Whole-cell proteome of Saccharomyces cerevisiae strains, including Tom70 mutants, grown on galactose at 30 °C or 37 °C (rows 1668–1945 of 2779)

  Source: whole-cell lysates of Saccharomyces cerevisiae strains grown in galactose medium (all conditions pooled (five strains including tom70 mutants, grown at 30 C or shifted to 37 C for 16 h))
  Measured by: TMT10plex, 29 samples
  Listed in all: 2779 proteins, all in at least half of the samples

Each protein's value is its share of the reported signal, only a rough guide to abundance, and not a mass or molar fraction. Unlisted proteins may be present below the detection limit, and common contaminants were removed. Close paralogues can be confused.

gene	abundance (ppm)	seen in
RFC4	110	29/29
RBK1	110	29/29
ELF1	110	29/29
AGE2	110	29/29
ATP18	110	29/29
YGR021W	110	29/29
ECM29	110	29/29
SAP155	110	29/29
UBA4	110	29/29
IQG1	110	29/29
YAT1	110	29/29
MDN1	110	29/29
NDC1	110	29/29
TCB2	110	29/29
BCP1	110	29/29
YKL063C	110	29/29
NUP133	110	29/29
MRP21	110	29/29
YBR085C-A	110	29/29
NUP120	110	29/29
LSM1	110	29/29
CAT2	110	29/29
NCE102	110	29/29
BET3	110	29/29
RAI1	110	29/29
MIX17	110	29/29
RSM25	110	29/29
MCT1	110	29/29
TCD2	110	29/29
KIN1	110	29/29
ACP1	110	29/29
HPT1	110	29/29
COX9	110	29/29
UBC7	110	29/29
NUP188	110	29/29
NUP157	110	29/29
RSM19	110	29/29
SEC3	110	29/29
MRPL9	110	29/29
YNL115C	110	29/29
CHO1	110	29/29
LTV1	110	20/29
UBC9	110	29/29
MRPS9	110	29/29
ENT5	110	29/29
SMD2	110	29/29
RRP45	110	20/29
RML2	110	29/29
RLP24	110	29/29
BUR6	100	29/29
UTP21	100	29/29
SAP1	100	29/29
BEM1	100	19/29
SLT2	100	29/29
CSL4	100	29/29
TIM54	100	29/29
NUP84	100	29/29
YBL055C	100	29/29
CKS1	100	29/29
ATP14	100	29/29
MOG1	100	29/29
MAF1	100	29/29
OST5	100	29/29
POL5	100	29/29
FMP25	100	29/29
PRP19	100	19/29
RTT103	100	29/29
MRPL7	100	29/29
LNP1	100	29/29
NUP82	100	29/29
RSM10	100	29/29
GCN3	100	29/29
SGV1	100	29/29
MET18	100	29/29
FMP46	100	29/29
HTZ1	100	29/29
SEC12	100	29/29
THI80	100	29/29
GSY1	100	29/29
MXR2	100	29/29
DSD1	100	29/29
YJR142W	100	29/29
GPI17	100	29/29
ALB1	99	29/29
MIC27	99	20/29
SWI3	99	29/29
UFD4	99	29/29
PHO86	99	29/29
IPI3	99	29/29
PSD1	99	29/29
YGR266W	98	29/29
LCL2	98	29/29
DBP8	98	29/29
PDR12	98	19/29
IVY1	98	29/29
AOS1	98	19/29
ROY1	97	29/29
ERV46	97	29/29
ERG2	97	29/29
ABD1	97	29/29
VPS27	97	29/29
NCB2	97	29/29
MRPL38	97	29/29
STV1	97	29/29
AIM29	97	20/29
YCK1	96	29/29
PHO91	96	29/29
IGO1	96	29/29
SIS2	96	29/29
MRPS8	96	29/29
COX7	96	29/29
YOR289W	95	29/29
CRM2	95	29/29
LSM7	95	29/29
HIS6	95	29/29
DPB4	95	29/29
RAT1	95	29/29
DFG5	95	29/29
CRS5	95	29/29
MSK1	95	29/29
STB3	94	29/29
YNL035C	94	29/29
IST1	94	29/29
CHD1	94	29/29
ERG7	94	29/29
KAP104	94	29/29
PUS7	94	29/29
CTP1	94	29/29
SEC8	94	20/29
SAM50	94	29/29
ASK10	94	29/29
GAL83	93	29/29
YAK1	93	29/29
LOC1	93	29/29
NPY1	93	29/29
SKI2	93	29/29
RNY1	92	29/29
LSM6	92	29/29
DET1	92	29/29
FAP7	92	29/29
UTP14	92	29/29
STU2	92	29/29
HOC1	92	29/29
YGR017W	92	29/29
FMP52	92	29/29
RPL40B/RPL40A/UBI4	92	29/29
GIR2	92	29/29
NPR1	91	29/29
NUP53	91	29/29
TIP41	91	29/29
RPA12	91	29/29
TRM3	91	29/29
MAK11	91	19/29
MRPS17	91	29/29
TRM732	90	29/29
EXO84	90	29/29
HEM13	90	29/29
MRPL10	90	29/29
VID30	90	29/29
SIP18	90	29/29
SEC1	89	29/29
ECM16	89	29/29
MRD1	89	29/29
YLR345W	89	29/29
YIP4	89	29/29
HEM12	89	29/29
WWM1	89	29/29
IMG1	88	29/29
ZNG1	88	29/29
VAR1	88	29/29
PGA2	88	29/29
REI1	88	29/29
PEX11	88	29/29
SRO7	88	29/29
BNA5	88	29/29
IRR1	88	29/29
MOB2	87	19/29
GPG1	87	29/29
PCK1	87	20/29
MFT1	87	29/29
CAF20	87	29/29
CDC34	87	29/29
MRPS35	87	29/29
CNB1	87	29/29
MZM1	87	29/29
MTO1	86	29/29
MEH1	86	29/29
ERG29	86	29/29
DSL1	86	29/29
DFM1	86	29/29
YGR210C	86	29/29
SQT1	86	29/29
COY1	86	29/29
IXR1	86	19/29
PAM18	86	29/29
SKI6	86	29/29
SSM4	85	19/29
RAD27	85	29/29
RUD3	85	29/29
ERJ5	85	20/29
SSP120	85	29/29
ALG5	85	29/29
IGD1	85	29/29
RFC5	84	29/29
HXT5	84	29/29
TY1B-PR1/TY1B-GR2	84	29/29
APS3	84	29/29
ALG1	84	19/29
RKM4	84	20/29
APL5	84	29/29
MET12	84	29/29
YMR074C	84	29/29
FOL1	84	29/29
PFK26	84	29/29
YGL185C	84	29/29
GYP7	83	29/29
PHO8	83	29/29
GCV3	83	29/29
NUP1	83	29/29
ARC19	83	29/29
XDJ1	83	29/29
AKL1	83	29/29
DDP1	83	29/29
RPB4	83	29/29
TFG2	83	29/29
TPO3	83	29/29
BIO3	83	29/29
PIK1	83	29/29
RIO2	83	29/29
PBS2	82	29/29
TOM5	82	29/29
MSF1	82	29/29
QCR8	82	20/29
NOC3	82	29/29
MSH2	82	29/29
PUS4	82	29/29
COQ8	82	29/29
UTP6	82	29/29
ZRT1	82	19/29
SCT1	82	29/29
MTF1	81	29/29
GRH1	81	29/29
RBD2	81	29/29
NBA1	81	20/29
UBC8	81	29/29
SKY1	81	29/29
GIM3	81	29/29
CDC21	81	29/29
PIN4	80	29/29
NSA1	80	29/29
GID8	80	29/29
MRPL6	80	29/29
PUT1	80	29/29
MPD1	80	29/29
RCF2	80	29/29
ISC1	80	29/29
PTC3	79	29/29
VPS17	79	29/29
LCP5	79	19/29
TCD1	79	29/29
VPS9	79	29/29
PPN1	79	29/29
TAN1	79	29/29
RTT102	78	19/29
DAP2	78	29/29
SSD1	78	29/29
SRB2	78	29/29
SMD1	78	29/29
SCS7	78	29/29
SIM1	78	29/29
YHR138C	78	29/29
MDE1	78	29/29
SVP26	78	29/29
YRB30	78	19/29
TAF10	78	29/29
TVP23	77	29/29
SNX4	77	29/29
NOP8	77	29/29